col-39 – Cuticle collagen 39, Caenorhabditis elegans

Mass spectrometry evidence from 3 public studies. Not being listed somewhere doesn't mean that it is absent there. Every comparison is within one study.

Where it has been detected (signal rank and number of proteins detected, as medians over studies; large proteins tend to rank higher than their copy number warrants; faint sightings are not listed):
* young adult: no. 2200 of 4900 (1 study)

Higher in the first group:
* ptl-1(ok621) knockout vs wild type, in whole adult Caenorhabditis elegans worms at day 2: 25-fold (n=3)

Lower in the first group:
* cisplatin (300 ug/ml, 6 h) vs untreated, in 1-day-old adult Caenorhabditis elegans wild-type worms: 2.1-fold (n=4)
* cisplatin (300 ug/ml, 6 h) vs untreated, in sek-1 mutants, in 1-day-old adult Caenorhabditis elegans sek-1 mutant worms: 4.2-fold (n=4)